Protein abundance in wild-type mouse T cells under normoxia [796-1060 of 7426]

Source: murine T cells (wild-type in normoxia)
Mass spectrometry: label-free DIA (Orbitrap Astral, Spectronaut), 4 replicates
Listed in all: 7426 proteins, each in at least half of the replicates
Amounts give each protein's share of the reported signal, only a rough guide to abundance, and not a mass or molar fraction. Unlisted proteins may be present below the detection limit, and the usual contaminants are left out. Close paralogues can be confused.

Copb1 Coatomer subunit beta: 220 ppm
Uqcrc2 Cytochrome b-c1 complex subunit 2, mitochondrial: 220 ppm
Hdgfl2 Hepatoma-derived growth factor-related protein 2: 220 ppm
Rab27a Ras-related protein Rab-27A: 220 ppm
Ap2b1 AP-2 complex subunit beta: 220 ppm
Nucb1 Nucleobindin-1: 220 ppm
Chchd2 Coiled-coil-helix-coiled-coil-helix domain-containing protein 2: 220 ppm
Atp5me ATP synthase F(0) complex subunit e, mitochondrial: 220 ppm
Otub1 Ubiquitin thioesterase OTUB1: 220 ppm
Pycard Apoptosis-associated speck-like protein containing a CARD: 220 ppm
Map4 Microtubule-associated protein 4: 220 ppm
Csk Tyrosine-protein kinase CSK: 220 ppm
Atp2a2 Sarcoplasmic/endoplasmic reticulum calcium ATPase 2: 220 ppm
Etfb Electron transfer flavoprotein subunit beta: 220 ppm
Tmod3 Tropomodulin-3: 220 ppm
Cnpy2 Protein canopy homolog 2: 220 ppm
Ube2k Ubiquitin-conjugating enzyme E2 K: 220 ppm
Eif3k Eukaryotic translation initiation factor 3 subunit K: 220 ppm
Actr1a Alpha-centractin: 210 ppm
Sumo1 Small ubiquitin-related modifier 1: 210 ppm
Aimp2 Aminoacyl tRNA synthase complex-interacting multifunctional protein 2: 210 ppm
Abcf1 ATP-binding cassette sub-family F member 1: 210 ppm
Glipr2 Golgi-associated plant pathogenesis-related protein 1: 210 ppm
Rbm25 RNA-binding protein 25: 210 ppm
Nutf2 Nuclear transport factor 2: 210 ppm
Psmd12 26S proteasome non-ATPase regulatory subunit 12: 210 ppm
Tcof1 Treacle protein: 210 ppm
Eif5 Eukaryotic translation initiation factor 5: 210 ppm
Lman2 Vesicular integral-membrane protein VIP36: 210 ppm
Cmpk1 UMP-CMP kinase: 210 ppm
Psmb7 Proteasome subunit beta type-7: 210 ppm
Cyp51a1 Lanosterol 14-alpha demethylase: 210 ppm
Cox17 Cytochrome c oxidase copper chaperone: 210 ppm
Mydgf Myeloid-derived growth factor: 210 ppm
Rangap1 Ran GTPase-activating protein 1: 210 ppm
Spcs2 Signal peptidase complex subunit 2: 210 ppm
Srsf10 Serine/arginine-rich splicing factor 10: 210 ppm
Ssr4 Translocon-associated protein subunit delta: 210 ppm
Uchl3 Ubiquitin carboxyl-terminal hydrolase isozyme L3: 210 ppm
Impa1 Inositol monophosphatase 1: 210 ppm
Lck Proto-oncogene tyrosine-protein kinase LCK: 210 ppm
Mapk1 Mitogen-activated protein kinase 1: 210 ppm
Vrk1 Serine/threonine-protein kinase VRK1: 210 ppm
Lyar Cell growth-regulating nucleolar protein: 210 ppm
Hspa1a Heat shock 70 kDa protein 1A: 210 ppm
Fh Fumarate hydratase, mitochondrial: 210 ppm
Sdha Succinate dehydrogenase [ubiquinone] flavoprotein subunit, mitochondrial: 210 ppm
Glod4 Glyoxalase domain-containing protein 4: 210 ppm
Uqcrc1 Cytochrome b-c1 complex subunit 1, mitochondrial: 210 ppm
Fen1 Flap endonuclease 1: 210 ppm
Atp6v1a V-type proton ATPase catalytic subunit A: 210 ppm
Nmt1 Glycylpeptide N-tetradecanoyltransferase 1: 210 ppm
Cbx1 Chromobox protein homolog 1: 210 ppm
Eloc Elongin-C: 210 ppm
Mlec Malectin: 210 ppm
Tnfrsf9 Tumor necrosis factor receptor superfamily member 9: 200 ppm
Rnps1 RNA-binding protein with serine-rich domain 1: 200 ppm
Hsph1 Heat shock protein 105 kDa: 200 ppm
Basp1 Brain acid soluble protein 1: 200 ppm
Mtco2 Cytochrome c oxidase subunit 2: 200 ppm
Diaph1 Protein diaphanous homolog 1: 200 ppm
Puf60 Poly(U)-binding-splicing factor PUF60: 200 ppm
Nsfl1c NSFL1 cofactor p47: 200 ppm
Lrrfip1 Leucine-rich repeat flightless-interacting protein 1: 200 ppm
Rab2a Ras-related protein Rab-2A: 200 ppm
Coro1b Coronin-1B: 200 ppm
Stat3 Signal transducer and activator of transcription 3: 200 ppm
G6pdx Glucose-6-phosphate 1-dehydrogenase X: 200 ppm
Pfdn6 Prefoldin subunit 6: 200 ppm
Rpl22l1 Ribosomal protein eL22-like 1: 200 ppm
Hadhb Trifunctional enzyme subunit beta, mitochondrial: 200 ppm
Eif4g3 Eukaryotic translation initiation factor 4 gamma 3: 200 ppm
Grk2 Beta-adrenergic receptor kinase 1: 200 ppm
Slc3a2 Amino acid transporter heavy chain SLC3A2: 200 ppm
Aimp1 Aminoacyl tRNA synthase complex-interacting multifunctional protein 1: 200 ppm
Clic4 Chloride intracellular channel protein 4: 200 ppm
Naa50 N-alpha-acetyltransferase 50: 200 ppm
Spcs3 Signal peptidase complex subunit 3: 200 ppm
Myl6b Myosin light chain 6B: 200 ppm
Pes1 Pescadillo homolog: 190 ppm
Pdhb Pyruvate dehydrogenase E1 component subunit beta, mitochondrial: 190 ppm
Cox5b Cytochrome c oxidase subunit 5B, mitochondrial: 190 ppm
Hmgn5 High mobility group nucleosome-binding domain-containing protein 5: 190 ppm
Bzw2 eIF5-mimic protein 1: 190 ppm
Gar1 H/ACA ribonucleoprotein complex subunit 1: 190 ppm
Vps35 Vacuolar protein sorting-associated protein 35: 190 ppm
Pbdc1 Protein PBDC1: 190 ppm
Lnpep Leucyl-cystinyl aminopeptidase: 190 ppm
Lsm3 U6 snRNA-associated Sm-like protein LSm3: 190 ppm
Ide Insulin-degrading enzyme: 190 ppm
Nktr NK-tumor recognition protein: 190 ppm
Snw1 SNW domain-containing protein 1: 190 ppm
Lcp2 Lymphocyte cytosolic protein 2: 190 ppm
Nucks1 Nuclear ubiquitous casein and cyclin-dependent kinase substrate 1: 190 ppm
Sdhb Succinate dehydrogenase [ubiquinone] iron-sulfur subunit, mitochondrial: 190 ppm
Coro1c Coronin-1C: 190 ppm
Oat Ornithine aminotransferase, mitochondrial: 190 ppm
Oxsr1 Serine/threonine-protein kinase OSR1: 190 ppm
Selenbp1 Methanethiol oxidase: 190 ppm
Evl Ena/VASP-like protein: 190 ppm
Mtrex Exosome RNA helicase MTR4: 190 ppm
Rpa3 Replication protein A 14 kDa subunit: 190 ppm
Rhog Rho-related GTP-binding protein RhoG: 190 ppm
Dnajb11 DnaJ homolog subfamily B member 11: 190 ppm
Smchd1 Structural maintenance of chromosomes flexible hinge domain-containing protein 1: 190 ppm
Arf6 ADP-ribosylation factor 6: 190 ppm
Mri1 Methylthioribose-1-phosphate isomerase: 190 ppm
Lsm4 U6 snRNA-associated Sm-like protein LSm4: 190 ppm
Ddx46 Probable ATP-dependent RNA helicase DDX46: 190 ppm
Itgal Integrin alpha-L: 190 ppm
Cnn2 Calponin-2: 190 ppm
Prkar1a cAMP-dependent protein kinase type I-alpha regulatory subunit: 190 ppm
Smu1 WD40 repeat-containing protein SMU1: 190 ppm
Cpne1 Copine-1: 190 ppm
Stt3a Dolichyl-diphosphooligosaccharide--protein glycosyltransferase subunit STT3A: 190 ppm
Hdac1 Histone deacetylase 1: 190 ppm
Top2b DNA topoisomerase 2-beta: 190 ppm
Rps6ka3 Ribosomal protein S6 kinase alpha-3: 190 ppm
Gtf2f1 General transcription factor IIF subunit 1: 190 ppm
Pold1 DNA polymerase delta catalytic subunit: 190 ppm
Smarcc1 SWI/SNF complex subunit SMARCC1: 190 ppm
Ppp6c Serine/threonine-protein phosphatase 6 catalytic subunit: 190 ppm
Acin1 Apoptotic chromatin condensation inducer in the nucleus: 190 ppm
Vapa Vesicle-associated membrane protein-associated protein A: 190 ppm
Gpx4 Phospholipid hydroperoxide glutathione peroxidase GPX4: 190 ppm
Erap1 Endoplasmic reticulum aminopeptidase 1: 190 ppm
Ubap2l Ubiquitin-associated protein 2-like: 180 ppm
Grpel1 GrpE protein homolog 1, mitochondrial: 180 ppm
Isyna1 Inositol-3-phosphate synthase 1: 180 ppm
Elmo1 Engulfment and cell motility protein 1: 180 ppm
Uqcrh Cytochrome b-c1 complex subunit 6, mitochondrial: 180 ppm
Atxn2l Ataxin-2-like protein: 180 ppm
Tcerg1 Transcription elongation regulator 1: 180 ppm
Ap2a1 AP-2 complex subunit alpha-1: 180 ppm
Was Actin nucleation-promoting factor WAS: 180 ppm
Blmh Bleomycin hydrolase: 180 ppm
Mtdh Protein LYRIC: 180 ppm
Cab39 Calcium-binding protein 39: 180 ppm
Acat1 Acetyl-CoA acetyltransferase, mitochondrial: 180 ppm
Trap1 Heat shock protein 75 kDa, mitochondrial: 180 ppm
Ap2m1 AP-2 complex subunit mu: 180 ppm
Adrm1 Proteasomal ubiquitin receptor ADRM1: 180 ppm
Kif14 Kinesin-like protein KIF14: 180 ppm
Csrp1 Cysteine and glycine-rich protein 1: 180 ppm
Gsr Glutathione reductase, mitochondrial: 180 ppm
Cd3e T-cell surface glycoprotein CD3 epsilon chain: 180 ppm
Ubqln1 Ubiquilin-1: 180 ppm
Ola1 Obg-like ATPase 1: 180 ppm
Ppme1 Protein phosphatase methylesterase 1: 180 ppm
Ikzf1 DNA-binding protein Ikaros: 180 ppm
Atp5pb ATP synthase peripheral stalk subunit b, mitochondrial: 180 ppm
Sh3kbp1 SH3 domain-containing kinase-binding protein 1: 180 ppm
Xrn2 5'-3' exoribonuclease 2: 180 ppm
Rbpj Recombining binding protein suppressor of hairless: 180 ppm
Rcsd1 CapZ-interacting protein: 180 ppm
Arf5 ADP-ribosylation factor 5: 180 ppm
Anxa11 Annexin A11: 180 ppm
Cat Catalase: 180 ppm
Dctn2 Dynactin subunit 2: 180 ppm
Son Protein SON: 180 ppm
Agfg1 Arf-GAP domain and FG repeat-containing protein 1: 180 ppm
Myo1g Unconventional myosin-Ig: 180 ppm
Idh3g Isocitrate dehydrogenase [NAD] subunit gamma 1, mitochondrial: 180 ppm
Rbbp7 Histone-binding protein RBBP7: 180 ppm
Snrpe Small nuclear ribonucleoprotein E: 180 ppm
Lap3 Cytosol aminopeptidase: 180 ppm
Smc1a Structural maintenance of chromosomes protein 1A: 180 ppm
Brix1 Ribosome biogenesis protein BRX1 homolog: 180 ppm
Suclg1 Succinate--CoA ligase [ADP/GDP-forming] subunit alpha, mitochondrial: 180 ppm
Parp1 Poly [ADP-ribose] polymerase 1: 180 ppm
Lrrc47 Leucine-rich repeat-containing protein 47: 180 ppm
Prdx4 Peroxiredoxin-4: 180 ppm
Timm8a1 Mitochondrial import inner membrane translocase subunit Tim8 A: 180 ppm
Bin2 Bridging integrator 2: 180 ppm
Capn2 Calpain-2 catalytic subunit: 180 ppm
Dpp3 Dipeptidyl peptidase 3: 180 ppm
Ppat Amidophosphoribosyltransferase: 170 ppm
Atf1 Cyclic AMP-dependent transcription factor ATF-1: 170 ppm
Arl6ip5 PRA1 family protein 3: 170 ppm
Ppp2r2a Serine/threonine-protein phosphatase 2A 55 kDa regulatory subunit B alpha isoform: 170 ppm
Capns1 Calpain small subunit 1: 170 ppm
Efhd2 EF-hand domain-containing protein D2: 170 ppm
Fnbp1 Formin-binding protein 1: 170 ppm
Tap2 Antigen peptide transporter 2: 170 ppm
Dock8 Dedicator of cytokinesis protein 8: 170 ppm
P4ha1 Prolyl 4-hydroxylase subunit alpha-1: 170 ppm
Pafah1b3 Platelet-activating factor acetylhydrolase IB subunit alpha1: 170 ppm
Trmt112 Multifunctional methyltransferase subunit TRM112-like protein: 170 ppm
Ubtf Nucleolar transcription factor 1: 170 ppm
Rnpep Aminopeptidase B: 170 ppm
Ccdc12 Coiled-coil domain-containing protein 12: 170 ppm
Uggt1 UDP-glucose:glycoprotein glucosyltransferase 1: 170 ppm
Elmo2 Engulfment and cell motility protein 2: 170 ppm
Ppp1r21 Protein phosphatase 1 regulatory subunit 21: 170 ppm
Ncapd2 Condensin complex subunit 1: 170 ppm
Pdcl3 Phosducin-like protein 3: 170 ppm
Lsm2 U6 snRNA-associated Sm-like protein LSm2: 170 ppm
Wdr77 Methylosome protein WDR77: 170 ppm
Qars1 Glutamine--tRNA ligase: 170 ppm
Eif1 Eukaryotic translation initiation factor 1: 170 ppm
Prpf40a Pre-mRNA-processing factor 40 homolog A: 170 ppm
U2surp U2 snRNP-associated SURP motif-containing protein: 170 ppm
Sec11a Signal peptidase complex catalytic subunit SEC11A: 170 ppm
Pnn Pinin: 170 ppm
Casp8 Caspase-8: 170 ppm
Upf1 Regulator of nonsense transcripts 1: 170 ppm
Ddx42 ATP-dependent RNA helicase DDX42: 170 ppm
Apex1 DNA repair nuclease/redox regulator APEX1: 170 ppm
Znf207 BUB3-interacting and GLEBS motif-containing protein ZNF207: 170 ppm
Tap1 Antigen peptide transporter 1: 170 ppm
Lonp1 Lon protease homolog, mitochondrial: 170 ppm
Vapb Vesicle-associated membrane protein-associated protein B: 170 ppm
Kpna2 Importin subunit alpha-1: 170 ppm
Pym1 Partner of Y14 and mago: 170 ppm
Sf3b4 Splicing factor 3B subunit 4: 170 ppm
Iqgap2 Ras GTPase-activating-like protein IQGAP2: 170 ppm
Acsl4 Long-chain-fatty-acid--CoA ligase 4: 170 ppm
Edf1 Endothelial differentiation-related factor 1: 170 ppm
Pdcd10 Programmed cell death protein 10: 170 ppm
Dpy30 Protein dpy-30 homolog: 170 ppm
Pds5a Sister chromatid cohesion protein PDS5 homolog A: 170 ppm
Flnb Filamin-B: 160 ppm
Cstf3 Cleavage stimulation factor subunit 3: 160 ppm
Smndc1 Survival of motor neuron-related-splicing factor 30: 160 ppm
Prmt5 Protein arginine N-methyltransferase 5: 160 ppm
Aip AH receptor-interacting protein: 160 ppm
Qdpr Dihydropteridine reductase: 160 ppm
Ddx19a ATP-dependent RNA helicase DDX19A: 160 ppm
Hdlbp Vigilin: 160 ppm
Copg1 Coatomer subunit gamma-1: 160 ppm
H2-Q7 H-2 class I histocompatibility antigen, Q7 alpha chain: 160 ppm
Degs1 Sphingolipid delta(4)-desaturase DES1: 160 ppm
Me2 NAD-dependent malic enzyme, mitochondrial: 160 ppm
Raver1 Ribonucleoprotein PTB-binding 1: 160 ppm
Lsm6 U6 snRNA-associated Sm-like protein LSm6: 160 ppm
Slc2a3 Solute carrier family 2, facilitated glucose transporter member 3: 160 ppm
Sting1 Stimulator of interferon genes protein: 160 ppm
Wbp11 WW domain-binding protein 11: 160 ppm
RTRAF RNA transcription, translation and transport factor protein: 160 ppm
Pygb Glycogen phosphorylase, brain form: 160 ppm
Abracl Costars family protein ABRACL: 160 ppm
Msh6 DNA mismatch repair protein Msh6: 160 ppm
Ogfr Opioid growth factor receptor: 160 ppm
Sh3bgrl Adapter Sh3bgrl: 160 ppm
Sp110 Sp110 nuclear body protein: 160 ppm
Pfdn1 Prefoldin subunit 1: 160 ppm
Tmx1 Thioredoxin-related transmembrane protein 1: 160 ppm
Mesd LRP chaperone MESD: 160 ppm
Tomm34 Mitochondrial import receptor subunit TOM34: 160 ppm
Ranbp2 E3 SUMO-protein ligase RanBP2: 160 ppm
Gtpbp1 GTP-binding protein 1: 160 ppm
Smc3 Structural maintenance of chromosomes protein 3: 160 ppm
Srp14 Signal recognition particle 14 kDa protein: 160 ppm
Wdr43 WD repeat-containing protein 43: 160 ppm
Tpr Nucleoprotein TPR: 160 ppm
Il2ra Interleukin-2 receptor subunit alpha: 160 ppm
Eif5b Eukaryotic translation initiation factor 5B: 160 ppm
Cd47 Leukocyte surface antigen CD47: 160 ppm
Zap70 Tyrosine-protein kinase ZAP-70: 160 ppm
Troap Tastin: 160 ppm
Bola2 BolA-like protein 2: 160 ppm
Dnajc7 DnaJ homolog subfamily C member 7: 160 ppm
Eif4g2 Eukaryotic translation initiation factor 4 gamma 2: 160 ppm
Farsa Phenylalanine--tRNA ligase alpha subunit: 160 ppm
Csde1 Cold shock domain-containing protein E1: 160 ppm